## CD59 glycoprotein (CD59), Homo sapiens (entries 1 to 241 of 1209)

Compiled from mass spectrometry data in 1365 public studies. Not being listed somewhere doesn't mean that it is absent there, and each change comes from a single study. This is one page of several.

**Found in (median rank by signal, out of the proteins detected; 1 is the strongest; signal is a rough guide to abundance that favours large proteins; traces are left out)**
* urine	no. 10 of 810 (14 studies, middle half 6 to 18)
* blood	no. 35 of 3400 (1 study)
* endothelial colony forming cells	no. 73 of 8300 (1 study)
* CuFi-5 cells	no. 52 of 3700 (1 study)
* HMEC-1 cells	no. 55 of 3300 (1 study)
* QH cells	no. 57 of 3500 (1 study)
* amnion	no. 45 of 2100 (1 study)
* cardiac endothelial cells	no. 100 of 8400 (1 study)
* testicular peritubular cells	no. 58 of 2600 (2 studies, 53 to 62)
* kidney endothelial cells	no. 110 of 8500 (1 study)
* cultured adipocytes	no. 89 of 6000 (1 study)
* lung endothelial cells	no. 120 of 8500 (1 study)
* 3D bone model	no. 81 of 3300 (1 study)
* thoracic aorta	no. 130 of 6800 (1 study)
* blood outgrowth endothelial cells	no. 150 of 8300 (1 study)
* ECRF24 cells	no. 96 of 3300 (1 study)
* breast milk	no. 37 of 460 (1 study)
* placenta barrier model	no. 150 of 7000 (1 study)
* liver endothelial cells	no. 170 of 8400 (1 study)
* brain endothelial cells	no. 180 of 8500 (1 study)
* intracellular in epithelial cells (Pseudomonas aeruginosa with Homo sapiens)	no. 130 of 4200 (1 study)
* saliva (microbial community with Homo sapiens)	no. 77 of 1400 (1 study)
* IMR-90 cells	no. 190 of 7500 (1 study)
* pericytes (Homo sapiens with Severe acute respiratory syndrome coronavirus 2)	no. 190 of 6500 (1 study)
* brainstem	no. 150 of 4000 (1 study)
* adipose-derived stem cells	no. 140 of 3100 (1 study)
* brain microvascular endothelial cells	no. 180 of 4900 (5 studies, 140 to 210)
* sweat	no. 77 of 920 (2 studies, 73 to 81)
* skin organoid epidermis	no. 220 of 7100 (1 study)
* aortic smooth muscle cells	no. 200 of 5300 (1 study)
* semen	no. 99 of 1300 (2 studies, 77 to 120)
* HFF-1 cells (Homo sapiens with Monkeypox virus)	no. 150 of 3000 (1 study)
* infected red blood cells (Plasmodium falciparum with Homo sapiens)	no. 120 of 1900 (1 study)
* HSMM-C3 cells	no. 180 of 4100 (1 study)
* amniotic fluid cells	no. 120 of 1800 (3 studies, 89 to 140)
* bone marrow mesenchymal progenitor cells	no. 170 of 3500 (1 study)
* HUVEC	no. 230 of 6300 (6 studies, 110 to 2700)
* interventricular septum	no. 220 of 5400 (1 study)
* temporal artery	no. 200 of 4200 (1 study)
* hTERT-BJ-5ta fibroblasts	no. 150 of 2300 (1 study)
* EBC-1 cells	no. 230 of 5000 (2 studies, 170 to 290)
* 3D intestinal model	no. 110 of 1100 (1 study)
* patient-derived tumoroids	no. 270 of 6600 (1 study)
* intestine	no. 160 of 2200 (1 study)
* myotubes	no. 170 of 2500 (3 studies, 98 to 1000)
* MRC-5 cells	no. 120 of 1300 (1 study)
* olfactory mucosa	no. 210 of 3300 (1 study)
* skin mast cells	no. 200 of 2900 (1 study)
* LPS141 cells	no. 300 of 6600 (1 study)
* hTERT RPE-1 cells	no. 310 of 7100 (3 studies, 130 to 1300)
* pancreatic tumor epithelium	no. 210 of 3200 (1 study)
* ovary	no. 220 of 3600 (2 studies, 190 to 260)
* aortic valve	no. 240 of 3800 (1 study)
* seminal plasma	no. 110 of 780 (1 study)
* sperm	no. 220 of 3300 (8 studies, middle half 170 to 290)
* right atrial appendage	no. 240 of 3900 (1 study)
* chorionic villus	no. 100 of 680 (1 study)
* germinal vesicle oocytes	no. 320 of 6000 (1 study)
* RPTEC/TERT1 cells	no. 240 of 3300 (2 studies, 210 to 270)
* pericytes (Homo sapiens with Human immunodeficiency virus 1 with Severe acute respiratory syndrome coronavirus 2)	no. 330 of 6500 (1 study)
* dermal fibroblasts	no. 310 of 5700 (9 studies, middle half 230 to 350)
* DKFZ-BT40 cells	no. 310 of 5600 (1 study)
* telencephalic organoids	no. 330 of 5900 (1 study)
* bronchial epithelial cells	no. 290 of 4600 (2 studies, 250 to 330)
* pancreatic ductal adenocarcinoma xenograft (Homo sapiens with Mus musculus)	no. 230 of 2800 (1 study)
* aortic endothelial cells	no. 340 of 6100 (2 studies, 130 to 550)
* bone marrow plasma cells	no. 310 of 4900 (2 studies, 250 to 360)
* HUVEC-CS cells	no. 340 of 5900 (1 study)
* skin fibroblasts	no. 300 of 4500 (6 studies, 77 to 390)
* adipose tissue mast cells	no. 240 of 3000 (1 study)
* PANC-1 cells	no. 220 of 2200 (9 studies, middle half 190 to 350)
* BLM cells	no. 410 of 7700 (1 study)
* bronchial epithelial cells (Homo sapiens with Severe acute respiratory syndrome coronavirus 2)	no. 340 of 5400 (1 study)
* bronchial epithelial cells (Homo sapiens with Severe acute respiratory syndrome-related coronavirus)	no. 340 of 5400 (1 study)
* PANC-1 and stellate cell co-culture	no. 220 of 2200 (1 study)
* cerebrospinal fluid	no. 130 of 720 (30 studies, middle half 99 to 210)
* urinary bladder	no. 320 of 4600 (1 study)
* gingival fibroblasts (Homo sapiens with Human alphaherpesvirus 1)	no. 340 of 5200 (1 study)
* cerebellar cortex	no. 180 of 1500 (1 study)
* occipital artery	no. 310 of 4200 (1 study)
* 3D intestinal model (Homo sapiens with Entamoeba histolytica)	no. 170 of 1200 (1 study)
* intrahepatic cholangiocarcinoma cell lines	no. 250 of 2700 (1 study)
* head and neck squamous cell carcinoma tumor	no. 480 of 9200 (1 study)
* femoral artery	no. 310 of 3600 (1 study)
* OECM-1 cells	no. 430 of 6700 (1 study)
* H1975 cells	no. 290 of 3000 (1 study)
* HFF-1 cells	no. 360 of 4700 (4 studies, 170 to 1300)
* stratum corneum	no. 310 of 3500 (1 study)
* PEO1 cells	no. 420 of 6300 (1 study)
* cardiac microtissue	no. 310 of 3300 (1 study)
* alveolar type 2 epithelial cells	no. 270 of 2600 (1 study)
* Capan-2 cells	no. 270 of 2400 (3 studies, 230 to 540)
* granulosa cells	no. 350 of 4000 (4 studies, 230 to 3000)
* foreskin fibroblasts	no. 300 of 3000 (3 studies, 140 to 1100)
* neuroepithelial stem cells	no. 320 of 3200 (1 study)
* fibroblasts	no. 430 of 5700 (6 studies, 340 to 3400)
* nasal epithelium ALI culture	no. 370 of 4300 (1 study)
* type 2 skeletal muscle fibers	no. 250 of 1900 (1 study)
* sputum	no. 210 of 1400 (4 studies, 160 to 600)
* 2-cell embryo	no. 450 of 6100 (1 study)
* HSC-6 cells	no. 340 of 3200 (1 study)
* SUIT-2 cells	no. 290 of 2300 (2 studies, 240 to 340)
* umbilical vein endothelial cells	no. 390 of 4100 (6 studies, 12 to 760)
* cerebral cortex	no. 450 of 5500 (5 studies, 210 to 950)
* NCI-H1975 cells	no. 550 of 7900 (1 study)
* HepaRG cells	no. 290 of 2200 (2 studies, 130 to 450)
* astrocytes (Homo sapiens with Severe acute respiratory syndrome coronavirus 2)	no. 460 of 5600 (1 study)
* KGN cells	no. 400 of 4100 (3 studies, 120 to 720)
* A549-ACE2 cells (Homo sapiens with Severe acute respiratory syndrome-related coronavirus)	no. 470 of 5700 (1 study)
* synovial fibroblasts	no. 400 of 4100 (2 studies, 170 to 630)
* BEAS-2B cells	no. 450 of 5100 (2 studies, 250 to 660)
* BJ-5ta cells	no. 510 of 6400 (1 study)
* valve interstitial cells	no. 550 of 7600 (1 study)
* AMO-1 cells	no. 400 of 3900 (2 studies, 190 to 610)
* epiretinal membrane	no. 220 of 1200 (1 study)
* gastric cancer cell lines	no. 560 of 7500 (1 study)
* limbal epithelial stem cells	no. 420 of 4100 (1 study)
* melanoma	no. 560 of 7300 (3 studies, 360 to 2000)
* bone marrow mesenchymal stromal cells	no. 470 of 4800 (2 studies, 290 to 640)
* NCI-H292 cells	no. 300 of 2000 (1 study)
* mesenchymal stem cells	no. 470 of 4800 (4 studies, 240 to 2100)
* hepatic stellate cells	no. 550 of 6400 (1 study)
* pelvis	no. 500 of 5400 (1 study)
* SCC-25 cells	no. 390 of 3300 (1 study)
* OE33 cells	no. 470 of 4600 (2 studies, 180 to 750)
* tear fluid and conjunctival cells	no. 230 of 1100 (1 study)
* Hs 766T cells	no. 340 of 2400 (2 studies, 220 to 470)
* SK-MEL-147 cells	no. 620 of 8000 (1 study)
* ocular surface	no. 280 of 1600 (1 study)
* astrocytes (Homo sapiens with Human immunodeficiency virus 1 with Severe acute respiratory syndrome coronavirus 2)	no. 520 of 5600 (1 study)
* placental villi (Homo sapiens with Zika virus)	no. 400 of 3200 (1 study)
* HBEC3-KT cells	no. 480 of 4600 (1 study)
* HPNE cells	no. 360 of 2600 (2 studies, 200 to 530)
* anus	no. 360 of 2600 (1 study)
* lung	no. 370 of 2600 (7 studies, 180 to 2800)
* ReN-derived astrocytes	no. 350 of 2300 (1 study)
* temporal lobe	no. 440 of 3800 (1 study)
* olfactory bulb	no. 400 of 3000 (2 studies, 120 to 680)
* iPSC-derived midbrain dopaminergic neurons	no. 600 of 6800 (2 studies, 560 to 640)
* pancreatic tumor stroma	no. 320 of 1900 (1 study)
* aqueous humor	no. 200 of 740 (6 studies, 130 to 270)
* lung fibroblasts on scaffold	no. 150 of 390 (1 study)
* bile	no. 340 of 2000 (2 studies, 190 to 480)
* white matter	no. 420 of 3100 (4 studies, 330 to 1700)
* nasal epithelium ALI culture (Homo sapiens with Severe acute respiratory syndrome coronavirus 2)	no. 500 of 4300 (1 study)
* skull bone marrow	no. 510 of 4300 (1 study)
* seminal vesicle	no. 330 of 1800 (1 study)
* tear fluid	no. 380 of 2400 (5 studies, 200 to 430)
* frontal cortex	no. 480 of 3700 (5 studies, 380 to 1400)
* RCC4 cells	no. 640 of 6300 (1 study)
* MD55A3 cells	no. 700 of 7700 (1 study)
* left atrium	no. 580 of 5300 (1 study)
* carotid atherosclerotic plaque	no. 540 of 4400 (1 study)
* pancreatic stellate cells	no. 420 of 2600 (2 studies, 150 to 680)
* inner limiting membrane	no. 210 of 670 (1 study)
* saliva	no. 230 of 780 (10 studies, middle half 200 to 310)
* HPDE cells	no. 410 of 2500 (1 study)
* monocyte-derived macrophages	no. 540 of 4300 (7 studies, 240 to 1800)
* uterine fluid	no. 400 of 2400 (1 study)
* type 1 skeletal muscle fibers	no. 360 of 1900 (1 study)
* MCF10A cells	no. 480 of 3400 (9 studies, middle half 170 to 1000)
* cerebellum	no. 510 of 3700 (5 studies, 110 to 1000)
* LX-2 cells	no. 710 of 7300 (2 studies, 620 to 800)
* HPAC cells	no. 390 of 2200 (2 studies, 290 to 490)
* hippocampus	no. 530 of 4100 (3 studies, 260 to 650)
* monocyte-derived mature dendritic cells (Homo sapiens with Human alphaherpesvirus 2)	no. 520 of 3900 (1 study)
* RPE1 cells	no. 520 of 3800 (4 studies, 240 to 940)
* low-grade serous ovarian carcinoma cell lines	no. 620 of 5500 (1 study)
* monocyte-derived mature dendritic cells	no. 530 of 3900 (1 study)
* SW1990 cells	no. 710 of 7000 (1 study)
* lung adenocarcinoma cells	no. 640 of 5600 (3 studies, 400 to 920)
* N/TERT-1 keratinocytes	no. 720 of 6900 (1 study)
* keratinocytes	no. 550 of 4100 (4 studies, 180 to 920)
* pericytes	no. 710 of 6500 (1 study)
* occipital cortex	no. 540 of 3800 (1 study)
* astrocytes	no. 550 of 4000 (3 studies, 180 to 790)
* placental villi	no. 500 of 3200 (1 study)
* parietal cortex	no. 540 of 3700 (1 study)
* placenta	no. 350 of 1600 (3 studies, 260 to 480)
* SK-N-SH cells	no. 510 of 3300 (1 study)
* liver sinusoidal endothelial cells	no. 740 of 6800 (1 study)
* skin epidermis	no. 140 of 240 (1 study)
* monocyte-derived mature dendritic cells (Homo sapiens with Human alphaherpesvirus 1)	no. 560 of 3900 (1 study)
* bronchoalveolar lavage fluid (Homo sapiens with Severe acute respiratory syndrome coronavirus 2)	no. 240 of 720 (1 study)
* pancreatic tumor	no. 460 of 2600 (3 studies, 400 to 1900)
* iPSC-derived astrocytes	no. 740 of 6800 (4 studies, 350 to 3400)
* heart left ventricle	no. 600 of 4300 (4 studies, 450 to 2300)
* vertebra	no. 690 of 5700 (1 study)
* mature monocyte-derived dendritic cells (Homo sapiens with human herpesvirus 2)	no. 570 of 3800 (1 study)
* iPSC-derived cardioids	no. 620 of 4600 (1 study)
* SK-MEL-2 cells	no. 750 of 6600 (1 study)
* esophageal epithelium	no. 460 of 2500 (1 study)
* left ventricle	no. 660 of 5000 (5 studies, 270 to 1400)
* Calu-3 cells	no. 810 of 7400 (2 studies, 210 to 1400)
* U251 cells	no. 690 of 5400 (3 studies, 580 to 720)
* mature monocyte-derived dendritic cells	no. 580 of 3800 (1 study)
* sural nerve	no. 290 of 920 (1 study)
* pancreatic islets	no. 610 of 4100 (2 studies, 190 to 1000)
* differentiated SH-SY5Y cells	no. 350 of 1300 (1 study)
* brain	no. 620 of 4300 (4 studies, 550 to 2100)
* 786-O cells	no. 450 of 2200 (1 study)
* HT-1080 cells	no. 650 of 4600 (4 studies, 170 to 1600)
* muscle-tendon tissue	no. 530 of 3000 (1 study)
* induced hepatocytes	no. 740 of 5900 (1 study)
* ARPE-19 cells	no. 790 of 6600 (2 studies, 440 to 1100)
* WM239A cells	no. 820 of 7200 (1 study)
* ascending colon	no. 460 of 2300 (1 study)
* HPAF-II cells	no. 510 of 2700 (3 studies, 310 to 880)
* endometrium	no. 620 of 4000 (1 study)
* subcutaneous adipose tissue	no. 550 of 3100 (4 studies, 500 to 600)
* PL45 cells	no. 490 of 2500 (1 study)
* articular chondrocytes	no. 620 of 4000 (2 studies, 58 to 1200)
* trigeminal ganglion	no. 470 of 2300 (1 study)
* meibomian gland carcinoma cells	no. 610 of 3800 (1 study)
* bronchoalveolar lavage fluid	no. 370 of 1400 (4 studies, 170 to 650)
* OPM-2 cells	no. 900 of 8100 (1 study)
* medulla oblongata	no. 540 of 2900 (1 study)
* cardiac organoids	no. 730 of 5200 (2 studies, 640 to 820)
* red blood cells	no. 230 of 520 (4 studies, 41 to 450)
* iPSC-derived dopaminergic neurons	no. 950 of 8800 (1 study)
* SK-N-SH cells (Homo sapiens with West Nile virus)	no. 580 of 3200 (1 study)
* neutrophils	no. 560 of 3000 (4 studies, 140 to 880)
* iPSC-derived myoblasts	no. 790 of 5700 (1 study)
* breast	no. 680 of 4200 (4 studies, 620 to 1600)
* SK-HEP-1 cells	no. 630 of 3600 (1 study)
* osteoblasts	no. 880 of 7100 (1 study)
* dental pulp	no. 310 of 870 (1 study)
* epidermis	no. 480 of 2100 (2 studies, 190 to 770)
* differentiated neurons	no. 600 of 3200 (1 study)
* myoblasts (Homo sapiens with Zika virus)	no. 610 of 3300 (1 study)
* RH36 cells	no. 690 of 4300 (1 study)
* prostate cancer cells	no. 890 of 7100 (3 studies, 130 to 2700)
* dorsolateral prefrontal cortex	no. 570 of 2800 (1 study)
* mature monocyte-derived dendritic cells (Homo sapiens with human herpesvirus 1)	no. 660 of 3800 (1 study)
* ovarian tumor	no. 920 of 7300 (3 studies, 590 to 1300)
* LGG275 astrocytoma cells	no. 780 of 5300 (1 study)
* A431 cells	no. 850 of 6200 (4 studies, 490 to 2000)
* PC-3 cells	no. 880 of 6600 (8 studies, middle half 700 to 1000)
* neurons	no. 820 of 5800 (1 study)
* GAMG cells	no. 910 of 7000 (2 studies, 620 to 1200)
* heart	no. 650 of 3500 (4 studies, 270 to 1400)